## Zymomonas mobilis ZMO0853 Peptidyl-prolyl cis-trans isomerase

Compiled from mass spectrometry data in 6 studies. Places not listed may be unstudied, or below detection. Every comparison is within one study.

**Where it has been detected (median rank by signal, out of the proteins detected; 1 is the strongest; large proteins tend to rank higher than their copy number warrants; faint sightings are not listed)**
• cultured cells  rank 620 of 1500 (6 studies, 500 to 1000)

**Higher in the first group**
• cell pellets of Zymomonas mobilis ZM4 expressing Caulobacter crescentus glycosyl hydrolase GH3; cellobiose-adapted growth vs glucose growth: 1.9-fold (n=3)

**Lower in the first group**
• extracellular fraction (culture supernatant) of Zymomonas mobilis ZM4 expressing Caulobacter crescentus glycosyl hydrolase GH3; cellobiose-adapted growth vs glucose growth: 2.7-fold (n=3)
• extracellular fraction (culture supernatant) of Zymomonas mobilis ZM4 expressing Caulobacter crescentus glycosyl hydrolase GH3; sucrose-adapted growth vs glucose growth: 2.2-fold (n=3)